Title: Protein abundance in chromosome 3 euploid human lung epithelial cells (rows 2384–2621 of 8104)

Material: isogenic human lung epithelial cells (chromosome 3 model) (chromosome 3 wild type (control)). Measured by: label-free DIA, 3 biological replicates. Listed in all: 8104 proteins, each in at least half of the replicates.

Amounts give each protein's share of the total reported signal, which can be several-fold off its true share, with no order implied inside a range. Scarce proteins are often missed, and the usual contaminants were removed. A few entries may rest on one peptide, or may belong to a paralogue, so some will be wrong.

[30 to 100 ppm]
Acetoacetyl-CoA synthetase (AACS); Protein AATF (AATF); Short/branched chain specific acyl-CoA dehydrogenase, mitochondrial (ACADSB); Acireductone dioxygenase (ADI1); Activity-dependent neuroprotector homeobox protein (ADNP); DCC-interacting protein 13-alpha (APPL1); ADP-ribosylation factor GTPase-activating protein 2 (ARFGAP2); Brefeldin A-inhibited guanine nucleotide-exchange protein 2 (ARFGEF2); ADP-ribosylation factor-like protein 8A (ARL8A); ADP-ribosylation factor-like protein 8B (ARL8B); Atlastin-3 (ATL3); Endoplasmic reticulum transmembrane helix translocase (ATP13A1); V-type proton ATPase 116 kDa subunit a 1 (ATP6V0A1); Lipid droplet-regulating VLDL assembly factor AUP1 (AUP1); Breast cancer anti-estrogen resistance protein 3 (BCAR3); Pre-mRNA-splicing factor SPF27 (BCAS2); Protein BRICK1 (BRK1); Leydig cell tumor 10 kDa protein homolog (C19orf53); Calcium/calmodulin-dependent protein kinase type II subunit delta (CAMK2D); Core-binding factor subunit beta (CBFB); Chromobox protein homolog 1 (CBX1); Coiled-coil domain-containing protein 137 (CCDC137); Coiled-coil domain-containing protein 86 (CCDC86); CUB domain-containing protein 1 (CDCP1); Craniofacial development protein 1 (CFDP1); Protein cholesin (CHLSN).
Charged multivesicular body protein 3 (CHMP3); CAP-Gly domain-containing linker protein 1 (CLIP1); ATP-dependent Clp protease proteolytic subunit, mitochondrial (CLPP); Carboxymethylenebutenolidase homolog (CMBL); Cleavage and polyadenylation specificity factor subunit 2 (CPSF2); Probable serine carboxypeptidase CPVL (CPVL); Tyrosine-protein kinase CSK (CSK); CTP synthase 2 (CTPS2); Spliceosome-associated protein CWC15 homolog (CWC15); DDB1- and CUL4-associated factor 13 (DCAF13); m7GpppX diphosphatase (DCPS); Dynactin subunit 3 (DCTN3); ATP-dependent RNA helicase DDX24 (DDX24); Deoxyribose-phosphate aldolase (DERA); Diacylglycerol kinase alpha (DGKA); Putative ATP-dependent RNA helicase DHX57 (DHX57); Exosome complex exonuclease RRP44 (DIS3); Zinc finger protein ubi-d4 (DPF2); Dolichol-phosphate mannosyltransferase subunit 3 (DPM3); Peroxisomal bifunctional enzyme (EHHADH); Very long chain fatty acid elongase 5 (ELOVL5); Elongator complex protein 1 (ELP1); ER membrane protein complex subunit 4 (EMC4); Endoplasmic reticulum membrane protein complex subunit 7 (EMC7); Transcription and mRNA export factor ENY2 (ENY2); Band 4.1-like protein 1 (EPB41L1).
Endoplasmic reticulum aminopeptidase 1 (ERAP1); Oxaloacetate tautomerase FAHD1, mitochondrial (FAHD1); Protein FAM114A2 (FAM114A2); Constitutive coactivator of peroxisome proliferator-activated receptor gamma (FAM120B); Protein FAM162A (FAM162A); F-box/LRR-repeat protein 18 (FBXL18); FLYWCH family member 2 (FLYWCH2); Ras GTPase-activating protein-binding protein 2 (G3BP2); Golgi-specific brefeldin A-resistance guanine nucleotide exchange factor 1 (GBF1); GRB10-interacting GYF protein 2 (GIGYF2); Glomulin (GLMN); Guanine nucleotide-binding protein G(I)/G(S)/G(O) subunit gamma-10 (GNG10); Eukaryotic peptide chain release factor GTP-binding subunit ERF3B (GSPT2); Glutathione S-transferase Mu 1 (GSTM1); Transcription initiation factor IIA subunit 2 (GTF2A2); General transcription factor 3C polypeptide 4 (GTF3C4); General transcription factor 3C polypeptide 5 (GTF3C5); Guanylate kinase (GUK1); Haloacid dehalogenase-like hydrolase domain-containing protein 2 (HDHD2); Cation-independent mannose-6-phosphate receptor (IGF2R); Interleukin-18 receptor accessory protein (IL18RAP); Importin-11 (IPO11); Ras GTPase-activating-like protein IQGAP3 (IQGAP3); Immunity-related GTPase family Q protein (IRGQ); IST1 homolog (IST1); Inositol-tetrakisphosphate 1-kinase (ITPK1).
Protein jagunal homolog 1 (JAGN1); Kinesin-like protein KIF2A (KIF2A); Kinesin light chain 1 (KLC1); Small kinetochore-associated protein (KNSTRN); Kinetochore-associated protein 1 (KNTC1); Ragulator complex protein LAMTOR3 (LAMTOR3); La-related protein 7 (LARP7); Inner nuclear membrane protein Man1 (LEMD3); Protein LLP homolog (LLPH); Lipase maturation factor 2 (LMF2); Lipoma-preferred partner (LPP); Leucine-rich repeat-containing protein 40 (LRRC40); Volume-regulated anion channel subunit LRRC8A (LRRC8A); U6 snRNA-associated Sm-like protein LSm5 (LSM5); U6 snRNA-associated Sm-like protein LSm6 (LSM6); Cell growth-regulating nucleolar protein (LYAR); Acyl-protein thioesterase 2 (LYPLA2); Lysophospholipase-like protein 1 (LYPLAL1); m-AAA protease-interacting protein 1, mitochondrial (MAIP1); Mucosa-associated lymphoid tissue lymphoma translocation protein 1 (MALT1); Mitogen-activated protein kinase kinase kinase kinase 2 (MAP4K2); Mitochondrial antiviral-signaling protein (MAVS); Membrane-bound glycerophospholipid O-acyltransferase 2 (MBOAT2); Malonyl-CoA-acyl carrier protein transacylase, mitochondrial (MCAT); Colorectal mutant cancer protein (MCC); Mediator of DNA damage checkpoint protein 1 (MDC1).
Protein MEMO1 (MEMO1); MICOS complex subunit MIC13 (MICOS13); Migration and invasion enhancer 1 (MIEN1); DNA mismatch repair protein Mlh1 (MLH1); Protein MON2 homolog (MON2); Mitochondrial pyruvate carrier 2 (MPC2); M-phase phosphoprotein 8 (MPHOSPH8); Methylthioribose-1-phosphate isomerase (MRI1); Large ribosomal subunit protein uL2m (MRPL2); Large ribosomal subunit protein mL40 (MRPL40); Large ribosomal subunit protein mL43 (MRPL43); Large ribosomal subunit protein mL49 (MRPL49); Small ribosomal subunit protein mS26 (MRPS26); Methylsterol monooxygenase 1 (MSMO1); NADH-ubiquinone oxidoreductase chain 3 (MT-ND3); Metastasis-associated protein MTA3 (MTA3); Translation initiation factor IF-2, mitochondrial (MTIF2); Metaxin-2 (MTX2); Unconventional myosin-Id (MYO1D); N-alpha-acetyltransferase 10 (NAA10); N-alpha-acetyltransferase 25, NatB auxiliary subunit (NAA25); NBAS subunit of NRZ tethering complex (NBAS); Condensin complex subunit 3 (NCAPG); NADH dehydrogenase [ubiquinone] 1 subunit C2 (NDUFC2); Nuclear transcription factor Y subunit gamma (NFYC); NIF3-like protein 1 (NIF3L1).
Neurolysin, mitochondrial (NLN); RNA-binding protein NOB1 (NOB1); H/ACA ribonucleoprotein complex subunit 3 (NOP10); Nucleolar protein 14 (NOP14); Nuclear protein localization protein 4 homolog (NPLOC4); U8 snoRNA-decapping enzyme (NUDT16); OCIA domain-containing protein 2 (OCIAD2); Opioid growth factor receptor (OGFR); Dynamin-like GTPase OPA1, mitochondrial (OPA1); Oxysterol-binding protein-related protein 8 (OSBPL8); Oligosaccharyltransferase complex subunit OSTC (OSTC); Protein kinase C and casein kinase substrate in neurons protein 3 (PACSIN3); Poly(A)-specific ribonuclease PARN (PARN); Pyruvate dehydrogenase protein X component, mitochondrial (PDHX); Sister chromatid cohesion protein PDS5 homolog B (PDS5B); Phosphatidylinositol 3-kinase regulatory subunit alpha (PIK3R1); Phospholipase A-2-activating protein (PLAA); Putative phospholipase B-like 2 (PLBD2); 1-phosphatidylinositol 4,5-bisphosphate phosphodiesterase beta-3 (PLCB3); Procollagen-lysine,2-oxoglutarate 5-dioxygenase 1 (PLOD1); RNA-binding protein PNO1 (PNO1); Suppressor of SWI4 1 homolog (PPAN); Amidophosphoribosyltransferase (PPAT); Serine/threonine-protein phosphatase 1 regulatory subunit 10 (PPP1R10); Serine/threonine-protein phosphatase 4 regulatory subunit 3B (PPP4R3B); Serine/threonine-protein phosphatase 6 catalytic subunit (PPP6C).
Peptidylprolyl isomerase domain and WD repeat-containing protein 1 (PPWD1); 5'-AMP-activated protein kinase catalytic subunit alpha-1 (PRKAA1); Phosphoribosyl pyrophosphate synthase-associated protein 2 (PRPSAP2); Protein prenyltransferase alpha subunit repeat-containing protein 1 (PTAR1); Prostaglandin E synthase 2 (PTGES2); Pyrroline-5-carboxylate reductase 3 (PYCR3); Glycogen phosphorylase, liver form (PYGL); Ras-related protein Rab-3D (RAB3D); Rab3 GTPase-activating protein catalytic subunit (RAB3GAP1); Rab3 GTPase-activating protein non-catalytic subunit (RAB3GAP2); Rab GTPase-activating protein 1 (RABGAP1); Serine hydrolase RBBP9 (RBBP9); RNA-binding protein 34 (RBM34); RNA-binding protein 42 (RBM42); Reticulocalbin-1 (RCN1); Transcription factor p65 (RELA); Man(5)GlcNAc(2)-PP-dolichol translocation protein RFT1 (RFT1); GTP-binding protein Rheb (RHEB); Ras and Rab interactor 1 (RIN1); Regulator of microtubule dynamics protein 3 (RMDN3); Ribonuclease H2 subunit C (RNASEH2C); E3 ubiquitin-protein ligase BRE1A (RNF20); Rho-associated protein kinase 2 (ROCK2); RNA polymerase II-associated protein 3 (RPAP3); Large ribosomal subunit protein eL37 (RPL37); Regulation of nuclear pre-mRNA domain-containing protein 1A (RPRD1A).
Replication termination factor 2 (RTF2); Reticulon-3 (RTN3); SAP30-binding protein (SAP30BP); SR-related and CTD-associated factor 4 (SCAF4); Stearoyl-CoA desaturase (SCD); Syntenin-1 (SDCBP); Protein transport protein Sec23B (SEC23B); Septin-10 (SEPTIN10); Small EDRK-rich factor 2 (SERF2); SH3 domain-binding protein 1 (SH3BP1); SH3 and PX domain-containing protein 2B (SH3PXD2B); Superkiller complex protein 3 (SKIC3); Equilibrative nucleoside transporter 1 (SLC29A1); Proton-coupled zinc antiporter SLC30A1 (SLC30A1); Sodium- and chloride-dependent creatine transporter 1 (SLC6A8); SNARE-associated protein Snapin (SNAPIN); Maspardin (SPG21); SPRY domain-containing protein 4 (SPRYD4); Serine palmitoyltransferase 1 (SPTLC1); Signal transducer and activator of transcription 3 (STAT3); Stromal interaction molecule 1 (STIM1); Small ubiquitin-related modifier 2 (SUMO2); Antigen peptide transporter 1 (TAP1); Protein TASOR (TASOR); Transforming growth factor-beta-induced protein ig-h3 (TGFBI); THO complex subunit 6 (THOC6).
THUMP domain-containing protein 1 (THUMPD1); Thymocyte nuclear protein 1 (THYN1); Transmembrane protein 126A (TMEM126A); DGAT1/2-independent enzyme synthesizing storage lipids (TMEM68); Transmembrane protein 70, mitochondrial (TMEM70); Transportin-2 (TNPO2); EKC/KEOPS complex subunit TP53RK (TP53RK); Tripeptidyl-peptidase 2 (TPP2); Targeting protein for Xklp2 (TPX2); tRNA (guanine(27)-N(2))-dimethyltransferase (TRMT1L); CCA tRNA nucleotidyltransferase 1, mitochondrial (TRNT1); Tumor susceptibility gene 101 protein (TSG101); Gamma-taxilin (TXLNG); Ubiquitin-like modifier-activating enzyme 5 (UBA5); Ubiquitin-fold modifier-conjugating enzyme 1 (UFC1); Ubiquitin carboxyl-terminal hydrolase 15 (USP15); Something about silencing protein 10 (UTP3); U3 small nucleolar RNA-associated protein 6 homolog (UTP6); Vitamin K epoxide reductase complex subunit 1-like protein 1 (VKORC1L1); Vacuolar protein sorting-associated protein 45 (VPS45); WD repeat-containing protein 36 (WDR36); WD repeat-containing protein 82 (WDR82); ATPase WRNIP1 (WRNIP1); DNA repair protein XRCC1 (XRCC1); Synaptobrevin homolog YKT6 (YKT6); 3'-5' RNA helicase YTHDC2 (YTHDC2).
Transcriptional repressor protein YY1 (YY1); Zinc finger CCCH domain-containing protein 18 (ZC3H18); Zinc finger CCHC domain-containing protein 8 (ZCCHC8); Zinc finger protein 512B (ZNF512B).